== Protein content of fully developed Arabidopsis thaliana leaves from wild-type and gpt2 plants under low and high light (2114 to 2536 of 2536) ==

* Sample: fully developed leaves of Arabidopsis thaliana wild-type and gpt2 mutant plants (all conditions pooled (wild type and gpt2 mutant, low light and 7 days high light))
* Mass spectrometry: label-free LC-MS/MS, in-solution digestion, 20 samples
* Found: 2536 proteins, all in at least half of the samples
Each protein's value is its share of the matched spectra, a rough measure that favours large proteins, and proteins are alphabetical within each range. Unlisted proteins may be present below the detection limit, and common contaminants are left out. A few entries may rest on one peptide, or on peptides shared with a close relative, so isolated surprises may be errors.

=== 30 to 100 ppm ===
ABC transporter B family member 26, chloroplastic (ABCB26); ABC transporter C family member 1 (ABCC1/ABCC2); Acyl-CoA-binding domain-containing protein 4 (ACBP4); Acyl carrier protein 2, chloroplastic (ACP2/ACP3); Aspartyl protease AED1 (AED1); Alpha-galactosidase 2 (AGAL2); Arabinogalactan O-methyltransferase 1 (AGM1); Protein AIG2 B (AIG2B); ALBINO3-like protein 1, chloroplastic (ALB4); Aldehyde dehydrogenase family 3 member F1 (ALDH3F1); Aldehyde dehydrogenase family 3 member H1 (ALDH3H1); Calcium-dependent mitochondrial ATP-magnesium/phosphate carrier protein 1 (APC1); Aspartyl protease family protein 2 (APF2); Adenine phosphoribosyltransferase 3 (APT3); L-arabinokinase (ARA1); Protein ACCUMULATION AND REPLICATION OF CHLOROPLASTS 6, chloroplastic (ARC6); Probable E3 ubiquitin-protein ligase ARI9 (ARI9); Actin-related protein 4 (ARP4); Anthranilate synthase alpha subunit 2, chloroplastic (ASA2); SET domain-containing protein (AT1G01920); Pentatricopeptide repeat-containing protein At1g02150 (At1g02150).
ubiquitin-associated (UBA)/TS-N domain-containing protein (At1g04850); Ubiquitin-like modifier-activating enzyme 5 (At1g05350); 1-aminocyclopropane-1-carboxylate oxidase homolog 3 (At1g06650); XBCP3 (XYLEM BARK CYSTEINE PEPTIDASE 3) (AT1G09850.1); Putative F-box protein At1g20795 (At1g20795); heat shock protein binding / unfolded protein binding (At1g22630); Bet v I allergen family protein (At1g23130); unknown protein (At1g27030); similar to unnamed protein product (At1g27752); similar to unnamed protein product (At1g28140); nucleic acid binding (AT1G29250.1); Uncharacterized protein (At1g29850); leucine-rich repeat family protein (At1g33600); AT1G36390.1; Thioredoxin Y2, chloroplastic (At1g43560); Serpin-ZX (At1g47710); Protein kinase superfamily protein (At1g48210); Probable histone H2A.1 (At1g51060/At4g27230/RAT5); signal peptidase, putative (At1g52600); Probable LRR receptor-like serine/threonine-protein kinase At1g53430 (At1g53430); Protein translation factor SUI1 homolog 2 (At1g54290/At4g27130).
AT1G56200.1; Peptidase C15, pyroglutamyl peptidase I-like protein (At1g56700); amine oxidase family (At1g57770); 29 kDa ribonucleoprotein, chloroplast, putative / RNA-binding protein cp29, putative (At1g60000); AP-1 complex subunit gamma-2 (At1g60070); Putative transferase At1g60990, chloroplastic (At1g60990); Putative WEB family protein At1g65010, chloroplastic (At1g65010); calcium-binding EF hand family protein (AT1G65540.1); Glutathione S-transferase 3, mitochondrial (At1g65820); unknown protein (AT1G71015.1); AT1G71920.1; Uncharacterized protein (At1g72240); AT1G72880 protein (At1g72880); Steroid 5-alpha reductase C-terminal domain-containing protein (At1g73650); unknown protein (At1g74160); similar to unnamed protein product (At1g74640); 5' nucleotidase family protein (At1g75210); glyoxal oxidase-related (At1g75620); Endoglucanase 10 (At1g75680); NADH dehydrogenase [ubiquinone] 1 beta subcomplex subunit 3-A (At2g02510); MO25-like protein At2g03410 (At2g03410).
GDSL esterase/lipase At2g03980 (At2g03980); proline-rich family protein (At2g16630); UPF0548 protein At2g17695 (At2g17695); similar to unnamed protein product (At2g17972); AAA-type ATPase family protein (At2g18330); lumazine-binding family protein (At2g20690); unknown protein (At2g22795); Putative clathrin assembly protein At2g25430 (At2g25430); Uricase (At2g26230); Probable inactive receptor kinase At2g26730 (At2g26730); similar to unnamed protein product (At2g27290); similar to unnamed protein product (AT2G30695); cinnamoyl-CoA reductase family (At2g33590); DNA-binding protein-related (At2g33845); hydrolase (At2g35450); AT2G35830 protein (At2g35830); short-chain dehydrogenase/reductase (SDR) family protein (At2g37540); FUNCTIONS IN: molecular_function unknown (At2g42510); At2g44210/F4I1.2 (At2g44210); Alanine-tRNA ligase (At2g45060); proteasome family protein (At3g02200).
GDSL esterase/lipase At3g05180 (At3g05180); wound-responsive protein-related (At3g07230); glycosyl hydrolase family 17 protein (At3g07320); Protein of unknown function, DUF538 (At3g07470); electron carrier/ iron-sulfur cluster binding (AT3G07480.1); Family of unknown function (DUF662) (AT3G09980.1); outer membrane OMP85 family protein (AT3G11070.1); Glucan endo-1,3-beta-glucosidase 4 (At3g13560); Chaperonin CPN60-like 2, mitochondrial (At3g13860); transducin family protein / WD-40 repeat family protein (At3g15610); (thale cress) hypothetical protein (At3g18790); Transmembrane emp24 domain-containing protein p24beta3 (At3g22845); Probable methyltransferase PMT1 (At3g23300); dienelactone hydrolase family protein (AT3G23570.1); ABC1 family protein (At3g24190); similar to unnamed protein product (At3g27050); Nicalin (At3g44330); macrophage migration inhibitory factor family protein / MIF family protein (At3g51660); similar to unnamed protein product (At3g53470); Phospholipase-like protein (PEARLI 4) family protein (At3g58300); integral membrane HRF1 family protein (At3g59500).
palmitoyl protein thioesterase family protein (AT3G60340); peptidase family protein (AT3G61540.1); chitinase, putative (At4g01700); similar to unnamed protein product (At4g01897); epoxide hydrolase, putative (At4g02340); similar to unnamed protein product (At4g02725); similar to unnamed protein product (At4g09620); CYP706A6 (cytochrome P450, family 706, subfamily A, polypeptide 6) (AT4G12320.1); AT4G17140.1; oxidoreductase family protein (At4g17370); Cytochrome-c oxidase/ electron carrier (At4g21105); aldose 1-epimerase family protein (At4g23730); Protein of unknown function (DUF1682) (At4g24330); Glucan endo-1,3-beta-glucosidase 5 (At4g31140); binding / catalytic/ coenzyme binding (At4g31530); Costars family protein At4g33640 (At4g33640); Glucan endo-1,3-beta-glucosidase 7 (At4g34480); 1-phosphatidylinositol phosphodiesterase-related (At4g34920); formamidase, putative / formamide amidohydrolase, putative (AT4G37550); AT4G38350.1; calcium-binding EF hand family protein (AT4G38810.2).
Phenylalanine--tRNA ligase alpha subunit, cytoplasmic (At4g39280); SAP domain-containing protein (At4g39680); similar to unknown (At5g03460); zinc finger (C2H2 type) family protein (At5g03510); Uncharacterized protein At5g03900, chloroplastic (At5g03900); Uncharacterized aarF domain-containing protein kinase At5g05200, chloroplastic (At5g05200); (thale cress) hypothetical protein (At5g10210); alpha-glucosidase 1 (AGLU1) (AT5G11720.1); similar to Os02g0135600 (At5g11810); eukaryotic translation initiation factor SUI1 family protein (At5g11900); mitochondrial substrate carrier family protein (At5g15640); Putative 4-hydroxy-4-methyl-2-oxoglutarate aldolase 2 (At5g16450); Probable inactive receptor kinase At5g16590 (At5g16590); Anamorsin homolog (At5g18400); similar to unknown protein (At5g20670); similar to unknown protein (AT5G22450.1); MADS-box protein (AGL35) (At5g26630); AT5G26850 protein (At5g26850); Stress regulated protein (At5g27290); unknown protein (AT5G38060); hydrolase, alpha/beta fold family protein (AT5G38520).
Metal-dependent protein hydrolase (AT5G41970.1); nuclear transport factor 2 (NTF2) family protein / RNA recognition motif (RRM)-containing protein (AT5G43960.2); Small nuclear ribonucleoprotein-associated protein (At5g44500); GTP binding / GTPase (At5g46070); amine oxidase-related (At5g49555); ubiquinol-cytochrome C chaperone family protein (At5g51220); Protein of unknown function (DUF819) (At5g52540); protease inhibitor/seed storage/lipid transfer protein (LTP) family protein (At5g55450); WEB family protein At5g55860 (At5g55860); macrophage migration inhibitory factor family protein / MIF family protein (AT5G57170); D-xylose-proton symporter-like 3, chloroplastic (At5g59250); Probable histone H2A.7 (At5g59870); sec61beta family protein (At5g60460); complex 1 family protein / LVR family protein (At5g61220); NADP-dependent oxidoreductase, putative (At5g61510); signal recognition particle-related / SRP-related (At5g61970); oxidoreductase, zinc-binding dehydrogenase family protein (AT5G63620.2); 2-nitropropane dioxygenase family / NPD family (AT5G64250); Probable protein phosphatase 2C 80 (At5g66720); Protein TAB2 homolog, chloroplastic (ATAB2); NADPH--cytochrome P450 reductase 1 (ATR1).
Embryo-specific protein ATS3A (ATS3A); Histone-lysine N-methyltransferase ATXR3 (ATXR3); Beta carbonic anhydrase 5, chloroplastic (BCA5); Beta-glucosidase 26, peroxisomal (BGLU26); Brefeldin A-inhibited guanine nucleotide-exchange protein 3 (BIG3); Serine/threonine-protein kinase BSK1 (BSK1); Serine/threonine-protein kinase BSK7 (BSK7); Serine/threonine-protein phosphatase BSL2 (BSL2/BSL1); Cinnamyl alcohol dehydrogenase 5 (CAD5); Cullin-associated NEDD8-dissociated protein 1 (CAND1); Protein C2-DOMAIN ABA-RELATED 10 (CAR10); SNF1-related protein kinase regulatory subunit gamma-1-like (CBSCBS2); Protein ECERIFERUM 2 (CER2); Probable pectin methylesterase CGR2 (CGR2); Chalcone--flavanone isomerase 1 (CHI1); 3-hydroxyisobutyryl-CoA hydrolase 1 (CHY1); Thioredoxin-like protein CITRX, chloroplastic (CITRX); Clp protease adapter protein ClpF, chloroplastic (CLPF); CLP protease regulatory subunit CLPX3, mitochondrial (CLPX3); Ubiquinone biosynthesis O-methyltransferase, mitochondrial (COQ3); Cytochrome c oxidase subunit 5b-1, mitochondrial (COX5B-1).
N-carbamoylputrescine amidase (CPA); Calcium-dependent protein kinase 21 (CPK21); Protein CHAPERONE-LIKE PROTEIN OF POR1, chloroplastic (CPP1); Cysteine-rich receptor-like protein kinase 10 (CRK10); Putative cysteine-rich receptor-like protein kinase 9 (CRK9); Protein CHLORORESPIRATORY REDUCTION 7, chloroplastic (CRR7); CO(2)-response secreted protease (CRSP); Caffeoylshikimate esterase (CSE); COP9 signalosome complex subunit 1 (CSN1); Cullin-1 (CUL1); 3-ketoacyl-CoA synthase 6 (CUT1); Transmembrane ascorbate ferrireductase 1 (CYB561A); Cyclase-like protein 2 (CYCLASE2); Cytochrome P450 71B20 (CYP71B20); Dihomomethionine N-hydroxylase (CYP79F1); Protein LUTEIN DEFICIENT 5, chloroplastic (CYP97A3); Cytochrome P450 97B3, chloroplastic (CYP97B3); Cytochrome B5 isoform C (CYTB5-C); Protein decapping 5 (DCP5); DEK domain-containing chromatin-associated protein 4 (DEK4); DNA damage-repair/toleration protein DRT102 (DRT102).
Divinyl chlorophyllide a 8-vinyl-reductase, chloroplastic (DVR); 7-dehydrocholesterol reductase (DWF5); Very-long-chain enoyl-CoA reductase (ECR); Phenylacetaldehyde synthase (ELI5); Clathrin interactor EPSIN 1 (EPSIN1); Omega-6 fatty acid desaturase, chloroplastic (FAD6); Farnesoic acid carboxyl-O-methyltransferase (FAMT); Fatty-acid-binding protein 3, chloroplastic (FAP3); Fructose-bisphosphate aldolase 4, cytosolic (FBA4); Ferredoxin-3, chloroplastic (FD3); 3-ketoacyl-CoA synthase 10 (FDH); Peptidyl-prolyl cis-trans isomerase FKBP15-2 (FKBP15-2); Peptidyl-prolyl cis-trans isomerase FKBP16-1, chloroplastic (FKBP16-1); Fasciclin-like arabinogalactan protein 16 (FLA16); Fasciclin-like arabinogalactan protein 18 (FLA18); Farnesyl pyrophosphate synthase 1, mitochondrial (FPS1); FT-interacting protein 4 (FTIP4); Glycerophosphodiester phosphodiesterase GDPDL4 (GDPDL4); Putative GDP-L-fucose synthase 2 (GER2); Probable gamma-glutamyl hydrolase 3 (GGH3); Protein GID8 homolog (GID8).
Germin-like protein subfamily 2 member 4 (GLP10); Germin-like protein subfamily 2 member 1 (GLP4); Ferredoxin-dependent glutamate synthase 2, chloroplastic (GLU2); Glutamyl-tRNA reductase-binding protein, chloroplastic (GLUTRBP); GCN5-related N-acetyltransferase 7, chloroplastic (GNAT7); Putative glutathione peroxidase 7, chloroplastic (GPX7); Guanosine deaminase (GSDA); Gamma-soluble NSF attachment protein (GSNAP); Glutathione S-transferase U15 (GSTU15); Tetrapyrrole-binding protein, chloroplastic (GUN4); DNA gyrase subunit A, chloroplastic/mitochondrial (GYRA); 7-hydroxymethyl chlorophyll a reductase, chloroplastic (HCAR); Histone deacetylase 14, chloroplastic (HDA14); Homeobox-leucine zipper protein HDG1 (HDG1); Hevein-like preproprotein (HEL); Hypersensitive-induced response protein 1 (HIR1); Hypersensitive-induced response protein 2 (HIR2); Hypersensitive-induced response protein 4 (HIR4); Heat shock protein 90-2 (HSP90-2); Interactor of constitutive active ROPs 2, chloroplastic (ICR2); Isocitrate dehydrogenase [NAD] regulatory subunit 2, mitochondrial (IDH2).
Importin subunit alpha-1 (IMPA1); Isopentenyl-diphosphate Delta-isomerase I, chloroplastic (IPP1); Isoamylase 1, chloroplastic (ISA1); Isovaleryl-CoA dehydrogenase, mitochondrial (IVD); Transcriptional elongation regulator MINIYO (IYO); Jasmonate-induced oxygenase 2 (JOX2); 3-oxoacyl-[acyl-carrier-protein] synthase II, chloroplastic (KAS2); 3-deoxy-manno-octulosonate cytidylyltransferase, mitochondrial (KDSB); Kinesin-like protein KIN-14M (KIN14M); Kunitz trypsin inhibitor 5 (KTI5); Leucine aminopeptidase 3, chloroplastic (LAP3); Lecithin-cholesterol acyltransferase-like 1 (LCAT1); Probable desiccation-related protein LEA14 (LEA14); Cytokinin riboside 5'-monophosphate phosphoribohydrolase LOG8 (LOG8); Linoleate 9S-lipoxygenase 1 (LOX1); Sm-like protein LSM2 (LSM2); [Fructose-bisphosphate aldolase]-lysine N-methyltransferase, chloroplastic (LSMT-L); Thiol-disulfide oxidoreductase LTO1 (LTO1); 65-kDa microtubule-associated protein 1 (MAP65-1); Malate dehydrogenase 2, cytoplasmic (MDH2); Midasin (MDN1).
Methylesterase 3 (MES3); Protein MITOFERRINLIKE 1, chloroplastic (MFL1); Multiple organellar RNA editing factor 8, chloroplastic/mitochondrial (MORF8); Molybdate transporter 2 (MOT2); Membrane steroid-binding protein 1 (MSBP1); DNA mismatch repair protein MSH4 (MSH4); Peptide methionine sulfoxide reductase B1, chloroplastic (MSRB1); Protein MODIFIED TRANSPORT TO THE VACUOLE 1 (MTV1); N-terminal acetyltransferase A complex catalytic subunit NAA10 (NAA10); Alpha-N-acetylglucosaminidase (NAGLU); NADH-ubiquinone oxidoreductase chain 5 (ND5); External alternative NAD(P)H-ubiquinone oxidoreductase B1, mitochondrial (NDB1); NAD(P)H-quinone oxidoreductase chain 4, chloroplastic (ndhD); Sodium/proton antiporter 1 (NHD1); Chlorophyll(ide) b reductase NOL, chloroplastic (NOL); Probable nucleolar protein 5-2 (NOP5-2); Protein NRT1/ PTR FAMILY 8.1 (NPF8.1); Protein NRT1/ PTR FAMILY 8.3 (NPF8.3); DNA-directed RNA polymerase II subunit 2 (NRPB2); Thiohydroximate-O-sulfate sulfur/sulfate-lyase (nitrile-forming) NSP1 (NSP1/NSP4); Thiohydroximate-O-sulfate sulfur/sulfate-lyase (nitrile-forming) NSP5 (NSP5).
Nuclear transport factor 2A (NTF2A); Protein ORANGE-LIKE, chloroplastic (ORLIKE/OR); Dolichyl-diphosphooligosaccharide--protein glycosyltransferase subunit 1A (OST1A); Dolichyl-diphosphooligosaccharide--protein glycosyltransferase subunit 1B (OST1B); Probable dolichyl-diphosphooligosaccharide--protein glycosyltransferase subunit 3B (OST3B); Lysine--tRNA ligase, chloroplastic/mitochondrial (OVA5); Prolyl 4-hydroxylase 2 (P4H2); Delta-1-pyrroline-5-carboxylate synthase B (P5CSB); Pentatricopeptide repeat-containing protein At4g16390, chloroplastic (P67); Proteasome subunit beta type-2-A (PBD1); Putative pentatricopeptide repeat-containing protein At1g17630 (PCMP-E72); Phospholipid:diacylglycerol acyltransferase 1 (PDAT1); Protein disulfide-isomerase 2-3 (PDIL2-3); Peroxisomal membrane protein 11C (PEX11C); Prefoldin subunit 3 (PFD3); ATP-dependent 6-phosphofructokinase 4, chloroplastic (PFK4); Polygalacturonase inhibitor 1 (PGIP1); Phosphoglycerate mutase-like protein (PGM); Pleckstrin homology domain-containing protein 1 (PH1); Probable aquaporin PIP1-5 (PIP1-5); Pyridoxal reductase, chloroplastic (PLR1).
Pectinesterase 1 (PME1); Peptide-N(4)-(N-acetyl-beta-glucosaminyl)asparagine amidase (PNG1); Photosynthetic NDH subunit of subcomplex B 3, chloroplastic (PNSB3); Protein PHLOEM PROTEIN 2-LIKE A6 (PP2A6); Serine/threonine protein phosphatase 2A 55 kDa regulatory subunit B beta isoform (PP2AB2); Probable protein phosphatase 2C 21 (PPC4-2); Probable protein phosphatase 2C 1 (PPC6-6); Protein phosphatase 2C 57 (PPH1); Protein arginine N-methyltransferase 1.1 (PRMT11); Pre-mRNA-processing factor 19 homolog 1 (PRP19A); Pre-mRNA-processing factor 39-1 (PRP39-1); Photosystem I subunit O (PSAO); Phosphoserine aminotransferase 2, chloroplastic (PSAT2); PTI1-like tyrosine-protein kinase 1 (PTI11); Mitochondrial uncoupling protein 5 (PUMP5); Phosphoribosylamine--glycine ligase, chloroplastic (PUR2); Plant UBX domain-containing protein 10 (PUX10); Abscisic acid receptor PYR1 (PYR1); Quinolinate synthase, chloroplastic (QS); Ras-related protein RABA2c (RABA2C); Ras-related protein RABE1a (RABE1A).
Ras-related protein RABF2b (RABF2B); Ras-related protein RABG3b (RABG3B); Ras-related protein RABG3e (RABG3E); Ran-binding protein 1 homolog c (RANBP1C); Chaperonin-like RBCX protein 1, chloroplastic (RBCX1); Polyadenylate-binding protein RBP45A (RBP45A); Probable galactinol--sucrose galactosyltransferase 5 (RFS5); Probable UDP-arabinopyranose mutase 5 (RGP5); DEAD-box ATP-dependent RNA helicase 11 (RH11); Bifunctional riboflavin biosynthesis protein RIBA 1, chloroplastic (RIBA1); Protein RISC-INTERACTING CLEARING 3'-5' EXORIBONUCLEASE 1 (RICE1); RPM1-interacting protein 4 (RIN4); Protein RESISTANCE TO PHYTOPHTHORA 1, chloroplastic (RPH1); Large ribosomal subunit protein uL13w (RPL13AD); Large ribosomal subunit protein eL14z (RPL14A); Large ribosomal subunit protein uL22y (RPL17B); Large ribosomal subunit protein bL33c (rpl33); Large ribosomal subunit protein bL36c (rpl36); Large ribosomal subunit protein uL6x (RPL9D); 26S proteasome non-ATPase regulatory subunit 1 homolog B (RPN2B); 26S proteasome non-ATPase regulatory subunit 13 homolog B (RPN9B).
DNA-directed RNA polymerase subunit beta (rpoB); DNA-directed RNA polymerase subunit beta'' (rpoC2); Small ribosomal subunit protein uS14c (rps14); Small ribosomal subunit protein uS11y (RPS14B); Small ribosomal subunit protein uS11x (RPS14C); Small ribosomal subunit protein uS10y (RPS20B); Glycine-rich RNA-binding protein RZ1A (RZ1A); Stearoyl-[acyl-carrier-protein] 9-desaturase 5, chloroplastic (S-ACP-DES5); Phosphoinositide phosphatase SAC6 (SAC6); Phosphoinositide phosphatase SAC7 (SAC7); SUMO-activating enzyme subunit 2 (SAE2); Serine acetyltransferase 3, mitochondrial (SAT3); Subtilisin-like protease SBT3.13 (SBT3.13); Secretory carrier-associated membrane protein 3 (SCAMP3); Secretory carrier-associated membrane protein 4 (SCAMP4); Sterol carrier protein 2 (SCP2); Serine carboxypeptidase-like 11 (SCPL11); Serine carboxypeptidase-like 35 (SCPL35); Serine carboxypeptidase-like 46 (SCPL46); Serine carboxypeptidase-like 51 (SCPL51); Serine carboxypeptidase-like 7 (SCPL7).
Preprotein translocase subunit SCY1, chloroplastic (SCY1); (+)-neomenthol dehydrogenase (SDR1); Protein transport protein SEC13 homolog B (SEC13B); SH3 domain-containing protein 1 (SH3P1); Sorting nexin 1 (SNX1); Serine/arginine-rich-splicing factor SR34 (SR34); Serine/threonine-protein kinase SRK2A (SRK2A/SRK2B/SRK2G); Protein STRICTOSIDINE SYNTHASE-LIKE 12 (SSL12); 3-isopropylmalate dehydratase small subunit 2 (SSU2); SEC12-like protein 2 (STL2P); Rhodanese-like domain-containing protein 4A, chloroplastic (STR4A); Cysteine--tRNA ligase, chloroplastic/mitochondrial (SYCO); Tetraspanin-8 (TET8); Thiamine biosynthetic bifunctional enzyme TH1, chloroplastic (TH1); Bifunctional TH2 protein, mitochondrial (TH2); Protein TIC 21, chloroplastic (TIC21); Mitochondrial import inner membrane translocase subunit TIM10 (TIM10); Mitochondrial import inner membrane translocase subunit TIM13 (TIM13); Mitochondrial import inner membrane translocase subunit TIM44-2 (TIM44-2); Transmembrane 9 superfamily member 2 (TMN2/TMN3); Translocase of chloroplast 34, chloroplastic (TOC34).
Mitochondrial import receptor subunit TOM20-2 (TOM20-2); Tetraspanin-20 (TOM2AH1); Tubby-like F-box protein 11 (TULP11); U2 small nuclear ribonucleoprotein A' (U2A'); Ubiquitin-conjugating enzyme E2 1 (UBC1/UBC2); Ubiquitin carboxyl-terminal hydrolase 14 (UBP14); UDP-glycosyltransferase 71B1 (UGT71B1); UDP-glycosyltransferase 74D1 (UGT74D1); UDP-glycosyltransferase 75B1 (UGT75B1); Flavonol 7-O-rhamnosyltransferase (UGT89C1); E3 ubiquitin-protein ligase UPL2 (UPL2); UDP-sugar pyrophosphorylase (USP); V-type proton ATPase subunit a2 (VHA-a2); Serine/threonine-protein kinase VIK (VIK); Inositol hexakisphosphate and diphosphoinositol-pentakisphosphate kinase VIP1 (VIP1); Vacuolar protein sorting-associated protein 2 homolog 1 (VPS2.1); Vacuolar protein sorting-associated protein 35A (VPS35A); Protein VTE6, chloroplastic (VTE6); Thioredoxin-like 3-1, chloroplastic (WCRKC1); LIM domain-containing protein WLIM1 (WLIM1); Protein EXPORTIN 1A (XPO1).
Photosystem I assembly protein Ycf3 (ycf3); Zinc finger CCCH domain-containing protein 33 (ZFN1); Zinc transporter 11 (ZIP11).